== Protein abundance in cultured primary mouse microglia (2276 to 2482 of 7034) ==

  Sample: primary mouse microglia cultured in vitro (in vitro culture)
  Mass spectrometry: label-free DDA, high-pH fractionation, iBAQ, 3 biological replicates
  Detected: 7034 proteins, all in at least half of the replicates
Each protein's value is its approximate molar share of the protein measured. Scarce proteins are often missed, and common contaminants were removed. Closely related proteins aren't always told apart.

Alg2 (Alpha-1,3/1,6-mannosyltransferase ALG2): 22 ppm; Tbc1d5 (TBC1 domain family member 5): 22 ppm; Pfkp (ATP-dependent 6-phosphofructokinase, platelet type): 22 ppm; Agk (Acylglycerol kinase, mitochondrial): 22 ppm; Mroh1 (Maestro heat-like repeat-containing protein family member 1): 22 ppm; Czib (CXXC motif containing zinc binding protein): 22 ppm; Bclaf1 (Bcl-2-associated transcription factor 1): 22 ppm; Smndc1 (Survival of motor neuron-related-splicing factor 30): 22 ppm; Htra1 (Serine protease HTRA1): 22 ppm; Cryzl1 (Quinone oxidoreductase-like protein 1): 22 ppm.
Vps41 (Vacuolar protein sorting-associated protein 41 homolog): 22 ppm; Ptpn23 (Tyrosine-protein phosphatase non-receptor type 23): 22 ppm; Rhob (Rho-related GTP-binding protein RhoB): 22 ppm; Mrto4 (mRNA turnover protein 4 homolog): 22 ppm; Stk38 (Serine/threonine-protein kinase 38): 22 ppm; Cbx5 (Chromobox protein homolog 5): 22 ppm; Fmnl3 (Formin-like protein 3): 22 ppm; Atad1 (Outer mitochondrial transmembrane helix translocase): 22 ppm; Tspan14 (Tetraspanin-14): 22 ppm; Ergic3 (Endoplasmic reticulum-Golgi intermediate compartment protein 3): 22 ppm.
Pip4k2b (Phosphatidylinositol 5-phosphate 4-kinase type-2 beta): 22 ppm; Myef2 (Myelin expression factor 2): 22 ppm; Golga2 (Golgin subfamily A member 2): 22 ppm; Ppp6r3 (Serine/threonine-protein phosphatase 6 regulatory subunit 3): 22 ppm; Prpf40a (Pre-mRNA-processing factor 40 homolog A): 22 ppm; Alad (Delta-aminolevulinic acid dehydratase): 22 ppm; Stat6 (Signal transducer and transcription activator 6): 22 ppm; Ufsp2 (Ufm1-specific protease 2): 22 ppm; Lox (Protein-lysine 6-oxidase): 22 ppm; Exosc6 (Exosome complex component MTR3): 21 ppm.
Ttll12 (Tubulin--tyrosine ligase-like protein 12): 21 ppm; Pctp (Phosphatidylcholine transfer protein): 21 ppm; Ppp2r5d (Serine/threonine-protein phosphatase 2A 56 kDa regulatory subunit): 21 ppm; Tex264 (Testis-expressed protein 264 homolog): 21 ppm; Tmem9b (Transmembrane protein 9B): 21 ppm; Cfdp1 (Craniofacial development protein 1): 21 ppm; Larp1 (La-related protein 1): 21 ppm; Il16 (Pro-interleukin-16): 21 ppm; Pabpc4 (Polyadenylate-binding protein): 21 ppm; Pip4p1 (Type 1 phosphatidylinositol 4,5-bisphosphate 4-phosphatase): 21 ppm.
Tjp1 (Tight junction protein 1): 21 ppm; Lsm12 (Protein LSM12): 21 ppm; Plin2 (Perilipin-2): 21 ppm; Mrps23 (Small ribosomal subunit protein mS23): 21 ppm; Rad21 (Double-strand-break repair protein rad21 homolog): 21 ppm; Ano6 (Anoctamin-6): 21 ppm; Ppih (Peptidyl-prolyl cis-trans isomerase H): 21 ppm; Cd151 (CD151 antigen): 21 ppm; Exoc3 (Exocyst complex component 3): 21 ppm; Mocs3 (Adenylyltransferase and sulfurtransferase MOCS3): 21 ppm.
Cul2 (Cullin-2): 21 ppm; Fuca1 (Tissue alpha-L-fucosidase): 21 ppm; Ankrd13a (Ankyrin repeat domain-containing protein 13A): 21 ppm; Raver1 (Ribonucleoprotein PTB-binding 1): 21 ppm; Trim47 (E3 ubiquitin-protein ligase TRIM47): 21 ppm; Ogt (UDP-N-acetylglucosamine--peptide N-acetylglucosaminyltransferase 110 kDa subunit): 21 ppm; Mecr (Enoyl-[acyl-carrier-protein] reductase, mitochondrial): 21 ppm; Tlr3 (Toll-like receptor 3): 21 ppm; Rock2 (Rho-associated protein kinase 2): 21 ppm; Ccar1 (Cell division cycle and apoptosis regulator protein 1): 21 ppm.
Cherp (Calcium homeostasis endoplasmic reticulum protein): 21 ppm; Cpped1 (Serine/threonine-protein phosphatase CPPED1): 21 ppm; Plcb3 (1-phosphatidylinositol 4,5-bisphosphate phosphodiesterase beta-3): 21 ppm; Commd3 (COMM domain-containing protein 3): 21 ppm; Tor1b (Torsin-1B): 21 ppm; Hibch (3-hydroxyisobutyryl-CoA hydrolase, mitochondrial): 21 ppm; Pbdc1 (Protein PBDC1): 21 ppm; P2ry13 (P2Y purinoceptor 13): 21 ppm; Pik3r1 (Phosphatidylinositol 3-kinase regulatory subunit alpha): 21 ppm; Uqcrh (Cytochrome b-c1 complex subunit 6, mitochondrial): 21 ppm.
Lrrc57 (Leucine-rich repeat-containing protein 57): 21 ppm; Nes (Nestin): 21 ppm; Ctnna1 (Catenin alpha-1): 21 ppm; Srpra (Signal recognition particle receptor subunit alpha): 21 ppm; Nhp2 (H/ACA ribonucleoprotein complex subunit 2): 21 ppm; Armc1 (Armadillo repeat-containing protein 1): 21 ppm; Skp1 (S-phase kinase-associated protein 1): 21 ppm; S100a13 (Protein S100-A13): 21 ppm; Odr4 (Protein odr-4 homolog): 21 ppm; Ecpas (Proteasome adapter and scaffold protein ECM29): 21 ppm.
Csnk1d (Casein kinase I isoform delta): 21 ppm; Nudt9 (ADP-ribose pyrophosphatase, mitochondrial): 21 ppm; Gbp2 (Guanylate-binding protein 2): 21 ppm; Nhlrc2 (NHL repeat-containing protein 2): 21 ppm; Mpst (3-mercaptopyruvate sulfurtransferase): 21 ppm; Ebna1bp2 (Probable rRNA-processing protein EBP2): 21 ppm; Poldip3 (Polymerase delta-interacting protein 3): 21 ppm; Washc4 (WASH complex subunit 4): 21 ppm; Slc15a4 (Solute carrier family 15 member 4): 21 ppm; Asns (Asparagine synthetase [glutamine-hydrolyzing]): 21 ppm.
Tra2a (Transformer-2 protein homolog alpha): 20 ppm; Eps15l1 (Epidermal growth factor receptor substrate 15-like 1): 20 ppm; Ubxn4 (UBX domain-containing protein 4): 20 ppm; Lrmda (Leucine-rich melanocyte differentiation-associated protein): 20 ppm; Mob2 (MOB kinase activator 2): 20 ppm; Man2a1 (Alpha-mannosidase 2): 20 ppm; Slirp (SRA stem-loop-interacting RNA-binding protein, mitochondrial): 20 ppm; Nudt16l1 (Tudor-interacting repair regulator protein): 20 ppm; Nop16 (Nucleolar protein 16): 20 ppm; Exoc5 (Exocyst complex component 5): 20 ppm.
P2rx7 (P2X purinoceptor 7): 20 ppm; Mthfd1l (Monofunctional C1-tetrahydrofolate synthase, mitochondrial): 20 ppm; Commd2 (COMM domain-containing protein 2): 20 ppm; Q9CRC3 (UPF0235 protein C15orf40 homolog): 20 ppm; Dtx3l (E3 ubiquitin-protein ligase DTX3L): 20 ppm; Prmt5 (Protein arginine N-methyltransferase 5): 20 ppm; Epb41l3 (Band 4.1-like protein 3): 20 ppm; Acsl5 (Long-chain-fatty-acid--CoA ligase 5): 20 ppm; Rilpl1 (RILP-like protein 1): 20 ppm; Ldah (Lipid droplet-associated hydrolase): 20 ppm.
Sepsecs (O-phosphoseryl-tRNA(Sec) selenium transferase): 20 ppm; Bles03 (UPF0696 protein C11orf68 homolog): 20 ppm; Pmpca (Mitochondrial-processing peptidase subunit alpha): 20 ppm; Frmd8 (FERM domain-containing protein 8): 20 ppm; Setdb1 (Histone-lysine N-methyltransferase SETDB1): 20 ppm; Get4 (Golgi to ER traffic protein 4 homolog): 20 ppm; Pfas (Phosphoribosylformylglycinamidine synthase): 20 ppm; Pds5a (Sister chromatid cohesion protein PDS5 homolog A): 20 ppm; Prps1 (Ribose-phosphate pyrophosphokinase 1): 20 ppm; Tbc1d22a (TBC1 domain family member 22A): 20 ppm.
Znf22 (Zinc finger protein 22): 20 ppm; Igf1 (Insulin-like growth factor 1): 20 ppm; Cc2d1b (Coiled-coil and C2 domain-containing protein 1B): 20 ppm; Gdpd1 (Lysophospholipase D GDPD1): 20 ppm; Uba6 (Ubiquitin-like modifier-activating enzyme 6): 20 ppm; Acap2 (Arf-GAP with coiled-coil, ANK repeat and PH domain-containing protein 2): 20 ppm; Prxl2a (Peroxiredoxin-like 2A): 20 ppm; Stard3 (StAR-related lipid transfer protein 3): 20 ppm; Rabep2 (Rab GTPase-binding effector protein 2): 20 ppm; Bloc1s5 (Biogenesis of lysosome-related organelles complex 1 subunit 5): 20 ppm.
Atp6ap2 (Renin receptor): 20 ppm; Mknk1 (MAP kinase-interacting serine/threonine-protein kinase 1): 20 ppm; Papss1 (Bifunctional 3'-phosphoadenosine 5'-phosphosulfate synthase 1): 20 ppm; Hpgd (15-hydroxyprostaglandin dehydrogenase [NAD(+)]): 20 ppm; Aldoc (Fructose-bisphosphate aldolase C): 20 ppm; Usp8 (Ubiquitin carboxyl-terminal hydrolase 8): 20 ppm; Q6PIU9 (Uncharacterized protein FLJ45252 homolog): 20 ppm; Tmem120a (Transmembrane protein 120A): 20 ppm; Chmp2b (Charged multivesicular body protein 2b): 20 ppm; Ddx23 (Probable ATP-dependent RNA helicase DDX23): 20 ppm.
Agpat1 (1-acyl-sn-glycerol-3-phosphate acyltransferase alpha): 20 ppm; Padi2 (Protein-arginine deiminase type-2): 20 ppm; Nup35 (Nucleoporin NUP35): 20 ppm; Nadk (NAD kinase): 20 ppm; Apobr (Apolipoprotein B receptor): 20 ppm; Pde6d (Retinal rod rhodopsin-sensitive cGMP 3',5'-cyclic phosphodiesterase subunit delta): 20 ppm; Shtn1 (Shootin-1): 20 ppm; Degs1 (Sphingolipid delta(4)-desaturase DES1): 20 ppm; Hook3 (Protein Hook homolog 3): 20 ppm; Cpd (Carboxypeptidase D): 20 ppm.
Polr2b (DNA-directed RNA polymerase II subunit RPB2): 20 ppm; Zc3h15 (Zinc finger CCCH domain-containing protein 15): 20 ppm; Cd72 (B-cell differentiation antigen CD72): 20 ppm; Clcc1 (Chloride channel CLIC-like protein 1): 20 ppm; Usp7 (Ubiquitin carboxyl-terminal hydrolase 7): 20 ppm; Sptlc2 (Serine palmitoyltransferase 2): 19 ppm; Irak4 (Interleukin-1 receptor-associated kinase 4): 19 ppm; Mcl1 (Induced myeloid leukemia cell differentiation protein Mcl-1 homolog): 19 ppm; Q9D937 (Uncharacterized protein C11orf98 homolog): 19 ppm; Tbc1d13 (TBC1 domain family member 13): 19 ppm.
Cyp51a1 (Lanosterol 14-alpha demethylase): 19 ppm; Vat1l (Synaptic vesicle membrane protein VAT-1 homolog-like): 19 ppm; Glipr2 (Golgi-associated plant pathogenesis-related protein 1): 19 ppm; Rasa1 (Ras GTPase-activating protein 1): 19 ppm; Nup58 (Nucleoporin p58/p45): 19 ppm; Arap1 (Arf-GAP with Rho-GAP domain, ANK repeat and PH domain-containing protein 1): 19 ppm; Bag3 (BAG family molecular chaperone regulator 3): 19 ppm; Safb2 (Scaffold attachment factor B2): 19 ppm; Tgfb1i1 (Transforming growth factor beta-1-induced transcript 1 protein): 19 ppm; Fam114a2 (Protein FAM114A2): 19 ppm.
Rufy3 (Protein RUFY3): 19 ppm; Cstf1 (Cleavage stimulation factor subunit 1): 19 ppm; Prkaca (cAMP-dependent protein kinase catalytic subunit alpha): 19 ppm; Eny2 (Transcription and mRNA export factor ENY2): 19 ppm; Fen1 (Flap endonuclease 1): 19 ppm; Lrch4 (Leucine-rich repeat and calponin homology domain-containing protein 4): 19 ppm; Rnf114 (E3 ubiquitin-protein ligase RNF114): 19 ppm; Ube3a (Ubiquitin-protein ligase E3A): 19 ppm; Inppl1 (Phosphatidylinositol 3,4,5-trisphosphate 5-phosphatase 2): 19 ppm; Tor1aip2 (Torsin-1A-interacting protein 2): 19 ppm.
Aak1 (AP2-associated protein kinase 1): 19 ppm; Clasp2 (CLIP-associating protein 2): 19 ppm; Exoc8 (Exocyst complex component 8): 19 ppm; Tmem214 (Transmembrane protein 214): 19 ppm; Ikbkb (Inhibitor of nuclear factor kappa-B kinase subunit beta): 19 ppm; Map2k3 (Dual specificity mitogen-activated protein kinase kinase 3): 19 ppm; Nudt14 (Uridine diphosphate glucose pyrophosphatase NUDT14): 19 ppm; Crat (Carnitine O-acetyltransferase): 19 ppm; Oas3 (2'-5'-oligoadenylate synthase 3): 19 ppm; Rbm17 (Splicing factor 45): 19 ppm.
Rab3gap2 (Rab3 GTPase-activating protein non-catalytic subunit): 19 ppm; Xpo7 (Exportin-7): 19 ppm; Ndufv2 (NADH dehydrogenase [ubiquinone] flavoprotein 2, mitochondrial): 19 ppm; Flot1 (Flotillin-1): 19 ppm; Lgals8 (Galectin-8): 19 ppm; Lrrc25 (Leucine-rich repeat-containing protein 25): 19 ppm; Parvg (Gamma-parvin): 19 ppm; Cul3 (Cullin-3): 19 ppm; Arhgap30 (Rho GTPase-activating protein 30): 19 ppm; Mov10 (Putative helicase MOV-10): 19 ppm.
Lypla1 (Acyl-protein thioesterase 1): 19 ppm; Timp3 (Metalloproteinase inhibitor 3): 19 ppm; Uqcc2 (Ubiquinol-cytochrome c reductase complex assembly factor 2): 19 ppm; Usp39 (Ubiquitin carboxyl-terminal hydrolase 39): 19 ppm; Tsfm (Elongation factor Ts, mitochondrial): 19 ppm; Wls (Protein wntless homolog): 19 ppm; Ampd3 (AMP deaminase 3): 19 ppm.